COPS7A (COP9 signalosome subunit 7A), Bos taurus [F6QE33]

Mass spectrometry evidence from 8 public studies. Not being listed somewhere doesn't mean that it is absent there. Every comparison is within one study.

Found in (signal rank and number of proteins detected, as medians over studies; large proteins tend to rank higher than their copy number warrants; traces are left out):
  myoblasts	no. 1100 of 4800 (1 study)
  submandibular gland	no. 930 of 3100 (1 study)
  kidney	no. 1700 of 5200 (1 study)
  anterior pituitary	no. 1500 of 3800 (1 study)
  arcuate nucleus	no. 2100 of 4300 (1 study)
  rumen epithelium	no. 1900 of 3000 (1 study)
  MDBK cells	no. 2000 of 3100 (1 study)
  testis	no. 2800 of 4400 (1 study)